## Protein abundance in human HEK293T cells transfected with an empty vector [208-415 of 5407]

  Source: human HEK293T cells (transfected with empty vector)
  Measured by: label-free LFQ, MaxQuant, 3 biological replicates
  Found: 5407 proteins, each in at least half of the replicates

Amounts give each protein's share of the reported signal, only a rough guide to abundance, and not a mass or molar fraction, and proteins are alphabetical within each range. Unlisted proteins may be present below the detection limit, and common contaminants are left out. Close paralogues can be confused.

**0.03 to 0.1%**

| Symbol | Protein |
| --- | --- |
| AARS1 | Alanine--tRNA ligase, cytoplasmic |
| ACAT2 | Acetyl-CoA acetyltransferase, cytosolic |
| ACLY | ATP-citrate synthase |
| ACTN4 | Alpha-actinin-4 |
| ACTR1A | Alpha-centractin |
| AHCY | Adenosylhomocysteinase |
| AIMP2 | Aminoacyl tRNA synthase complex-interacting multifunctional protein 2 |
| AK2 | Adenylate kinase 2, mitochondrial |
| ALYREF | THO complex subunit 4 |
| ANP32B | Acidic leucine-rich nuclear phosphoprotein 32 family member B |
| ANXA2 | Annexin A2 |
| ANXA5 | Annexin A5 |
| ARHGDIA | Rho GDP-dissociation inhibitor 1 |
| ATP1A1 | Sodium/potassium-transporting ATPase subunit alpha-1 |
| ATP5PB | ATP synthase peripheral stalk subunit b, mitochondrial |
| BANF1 | Barrier-to-autointegration factor |
| BCLAF1 | Bcl-2-associated transcription factor 1 |
| CA2 | Carbonic anhydrase 2 |
| CACYBP | Calcyclin-binding protein |
| CALU | Calumenin |
| CAP1 | Adenylyl cyclase-associated protein 1 |
| CBX3 | Chromobox protein homolog 3 |
| CCT8 | T-complex protein 1 subunit theta |
| CDC5L | Cell division cycle 5-like protein |
| CHORDC1 | Cysteine and histidine-rich domain-containing protein 1 |
| CLIC1 | Chloride intracellular channel protein 1 |
| CLTC | Clathrin heavy chain 1 |
| CNBP | CCHC-type zinc finger nucleic acid binding protein |
| COMT | Catechol O-methyltransferase |
| COX17 | Cytochrome c oxidase copper chaperone |
| CSE1L | Exportin-2 |
| CSTB | Cystatin-B |
| CTTN | Src substrate cortactin |
| CYCS | Cytochrome c |
| DARS1 | Aspartate--tRNA ligase, cytoplasmic |
| DDT/DDTL | D-dopachrome decarboxylase |
| DDX21 | Nucleolar RNA helicase 2 |
| DEK | Protein DEK |
| DLD | Dihydrolipoyl dehydrogenase, mitochondrial |
| DNMT1 | DNA (cytosine-5)-methyltransferase 1 |
| DYNLL1 | Dynein light chain 1, cytoplasmic |
| ECHS1 | Enoyl-CoA hydratase, mitochondrial |
| EIF1AX/EIF1AY | Eukaryotic translation initiation factor 1A, X-chromosomal |
| EIF3A | Eukaryotic translation initiation factor 3 subunit A |
| EIF3C/EIF3CL | Eukaryotic translation initiation factor 3 subunit C |
| EIF3I | Eukaryotic translation initiation factor 3 subunit I |
| EIF4A3 | Eukaryotic initiation factor 4A-III |
| EIF4H | Eukaryotic translation initiation factor 4H |
| ELAVL1 | ELAV-like protein 1 |
| ESD | S-formylglutathione hydrolase |
| FABP5 | Fatty acid-binding protein 5 |
| FBL | rRNA 2'-O-methyltransferase fibrillarin |
| FHL1 | Four and a half LIM domains protein 1 |
| FKBP1A | Peptidyl-prolyl cis-trans isomerase FKBP1A |
| FKBP3 | Peptidyl-prolyl cis-trans isomerase FKBP3 |
| FUBP1 | Far upstream element-binding protein 1 |
| GANAB | Neutral alpha-glucosidase AB |
| GART | Trifunctional purine biosynthetic protein adenosine-3 |
| GNB2 | Guanine nucleotide-binding protein G(I)/G(S)/G(T) subunit beta-2 |
| GOT2 | Aspartate aminotransferase, mitochondrial |
| GPI | Glucose-6-phosphate isomerase |
| H1-0 | Histone H1.0 |
| H1-10 | Histone H1.10 |
| HDGF | Hepatoma-derived growth factor |
| HINT1 | Adenosine 5'-monophosphoramidase HINT1 |
| HMGB3 | High mobility group protein B3 |
| HNRNPAB | Heterogeneous nuclear ribonucleoprotein A/B |
| HNRNPF | Heterogeneous nuclear ribonucleoprotein F |
| HNRNPH3 | Heterogeneous nuclear ribonucleoprotein H3 |
| HNRNPR | Heterogeneous nuclear ribonucleoprotein R |
| HPRT1 | Hypoxanthine-guanine phosphoribosyltransferase |
| HSPA4 | Heat shock 70 kDa protein 4 |
| HSPA5 | Endoplasmic reticulum chaperone BiP |
| HSPA9 | Stress-70 protein, mitochondrial |
| IGF2BP1 | Insulin-like growth factor 2 mRNA-binding protein 1 |
| ILF2 | Interleukin enhancer-binding factor 2 |
| IPO4 | Importin-4 |
| KHSRP | Far upstream element-binding protein 2 |
| LMNB1 | Lamin-B1 |
| LUC7L2 | Putative RNA-binding protein Luc7-like 2 |
| LYPLA2 | Acyl-protein thioesterase 2 |
| MACROH2A1 | Core histone macro-H2A.1 |
| MAPRE1 | Microtubule-associated protein RP/EB family member 1 |
| MARCKS | Myristoylated alanine-rich C-kinase substrate |
| MATR3 | Matrin-3 |
| MED16 | Mediator of RNA polymerase II transcription subunit 16 |
| MSN | Moesin |
| MTHFD1 | C-1-tetrahydrofolate synthase, cytoplasmic |
| MYH10 | Myosin-10 |
| MYL6B | Myosin light chain 6B |
| NACA | Nascent polypeptide-associated complex subunit alpha, muscle-specific form |
| NAP1L1 | Nucleosome assembly protein 1-like 1 |
| NAP1L4 | Nucleosome assembly protein 1-like 4 |
| NASP | Nuclear autoantigenic sperm protein |
| NOP56 | Nucleolar protein 56 |
| NPEPPS | Puromycin-sensitive aminopeptidase |
| NUCKS1 | Nuclear ubiquitous casein and cyclin-dependent kinase substrate 1 |
| NUDC | Nuclear migration protein nudC |
| NUTF2 | Nuclear transport factor 2 |
| OLA1 | Obg-like ATPase 1 |
| P4HB | Protein disulfide-isomerase |
| PABPC1/PABPC3 | Polyadenylate-binding protein 1 |
| PARK7 | Parkinson disease protein 7 |
| PCMT1 | Protein-L-isoaspartate(D-aspartate) O-methyltransferase |
| PDIA4 | Protein disulfide-isomerase A4 |
| PDIA6 | Protein disulfide-isomerase A6 |
| PGRMC1 | Membrane-associated progesterone receptor component 1 |
| PHB1 | Prohibitin 1 |
| PLS3 | Plastin-3 |
| PPA1 | Inorganic pyrophosphatase |
| PPP1CA | Serine/threonine-protein phosphatase PP1-alpha catalytic subunit |
| PPP1R10 | Serine/threonine-protein phosphatase 1 regulatory subunit 10 |
| PPP2R1A | Serine/threonine-protein phosphatase 2A 65 kDa regulatory subunit A alpha isoform |
| PRKCSH | Glucosidase 2 subunit beta |
| PRMT1 | Protein arginine N-methyltransferase 1 |
| PRPF19 | Pre-mRNA-processing factor 19 |
| PSAT1 | Phosphoserine aminotransferase |
| PSMA5 | Proteasome subunit alpha type-5 |
| PSMA6 | Proteasome subunit alpha type-6 |
| PSMB1 | Proteasome subunit beta type-1 |
| PSMB5 | Proteasome subunit beta type-5 |
| PSMB6 | Proteasome subunit beta type-6 |
| PSPH | Phosphoserine phosphatase |
| PYGL | Glycogen phosphorylase, liver form |
| RAB11B | Ras-related protein Rab-11B |
| RAB6A | Ras-related protein Rab-6A |
| RAD23B | UV excision repair protein RAD23 homolog B |
| RBBP4 | Histone-binding protein RBBP4 |
| RBBP7 | Histone-binding protein RBBP7 |
| RPL17 | Large ribosomal subunit protein uL22 |
| RPL18A | Large ribosomal subunit protein eL20 |
| RPL21 | Large ribosomal subunit protein eL21 |
| RPL22 | Large ribosomal subunit protein eL22 |
| RPL24 | Large ribosomal subunit protein eL24 |
| RPL27 | Large ribosomal subunit protein eL27 |
| RPL27A | Large ribosomal subunit protein uL15 |
| RPL34 | Large ribosomal subunit protein eL34 |
| RPL36 | Large ribosomal subunit protein eL36 |
| RPN1 | Dolichyl-diphosphooligosaccharide--protein glycosyltransferase subunit 1 |
| RPS10/RPS10P5 | Small ribosomal subunit protein eS10 |
| RPS12 | Small ribosomal subunit protein eS12 |
| RPS15 | Small ribosomal subunit protein uS19 |
| RPS15A | Small ribosomal subunit protein uS8 |
| RPS16 | Small ribosomal subunit protein uS9 |
| RPS17 | Small ribosomal subunit protein eS17 |
| RPS2 | Small ribosomal subunit protein uS5 |
| RPS26/RPS26P11 | Small ribosomal subunit protein eS26 |
| RPS29 | Small ribosomal subunit protein uS14 |
| RPS4X | Small ribosomal subunit protein eS4, X isoform |
| RPS7 | Small ribosomal subunit protein eS7 |
| RPS9 | Small ribosomal subunit protein uS4 |
| RUVBL1 | RuvB-like 1 |
| RUVBL2 | RuvB-like 2 |
| SF3B1 | Splicing factor 3B subunit 1 |
| SHMT2 | Serine hydroxymethyltransferase, mitochondrial |
| SLC25A11 | Mitochondrial 2-oxoglutarate/malate carrier protein |
| SLC25A3 | Solute carrier family 25 member 3 |
| SMAP | Small acidic protein |
| SNRPA | U1 small nuclear ribonucleoprotein A |
| SNRPD1 | Small nuclear ribonucleoprotein Sm D1 |
| SNRPD2 | Small nuclear ribonucleoprotein Sm D2 |
| SNRPD3 | Small nuclear ribonucleoprotein Sm D3 |
| SNRPE | Small nuclear ribonucleoprotein E |
| SNRPG/SNRPGP15 | Small nuclear ribonucleoprotein G |
| SRP14 | Signal recognition particle 14 kDa protein |
| SRP9 | Signal recognition particle 9 kDa protein |
| SRSF3 | Serine/arginine-rich splicing factor 3 |
| SRSF6 | Serine/arginine-rich splicing factor 6 |
| SRSF9 | Serine/arginine-rich splicing factor 9 |
| SSB | Lupus La protein |
| SSBP1 | Single-stranded DNA-binding protein, mitochondrial |
| ST13/ST13P5/ST13P4 | Hsc70-interacting protein |
| STMN1 | Stathmin |
| SUB1 | Activated RNA polymerase II transcriptional coactivator p15 |
| SYNCRIP | Heterogeneous nuclear ribonucleoprotein Q |
| TAGLN2 | Transgelin-2 |
| TALDO1 | Transaldolase |
| TARS1 | Threonine--tRNA ligase 1, cytoplasmic |
| TBCA | Tubulin-specific chaperone A |
| TIMM13 | Mitochondrial import inner membrane translocase subunit Tim13 |
| TLN1 | Talin-1 |
| TMPO | Lamina-associated polypeptide 2, isoform alpha |
| TNPO1 | Transportin-1 |
| TPM3 | Tropomyosin alpha-3 chain |
| TPM4 | Tropomyosin alpha-4 chain |
| TPT1 | Translationally-controlled tumor protein |
| TRA2B | Transformer-2 protein homolog beta |
| TRAP1 | Heat shock protein 75 kDa, mitochondrial |
| TRIM28 | Transcription intermediary factor 1-beta |
| TUBA1A/TUBA3D/TUBA3C/… | Tubulin alpha-1A chain |
| TUBB6 | Tubulin beta-6 chain |
| TUFM | Elongation factor Tu, mitochondrial |
| U2AF1/U2AF1L4 | Splicing factor U2AF 35 kDa subunit |
| U2AF2 | Splicing factor U2AF 65 kDa subunit |
| UBE2D3 | Ubiquitin-conjugating enzyme E2 D3 |
| UBE2N/UBE2NL | Ubiquitin-conjugating enzyme E2 N |
| UBE2V2 | Ubiquitin-conjugating enzyme E2 variant 2 |
| UQCRC2 | Cytochrome b-c1 complex subunit 2, mitochondrial |
| VAPA | Vesicle-associated membrane protein-associated protein A |
| VCP | Transitional endoplasmic reticulum ATPase |
| VDAC1 | Non-selective voltage-gated ion channel VDAC1 |
| WDR77 | Methylosome protein WDR77 |
| XPO1 | Exportin-1 |
| XRCC5 | X-ray repair cross-complementing protein 5 |
| YARS1 | Tyrosine--tRNA ligase, cytoplasmic |
| YWHAG | 14-3-3 protein gamma |
| YWHAH | 14-3-3 protein eta |
| ZNF207 | BUB3-interacting and GLEBS motif-containing protein ZNF207 |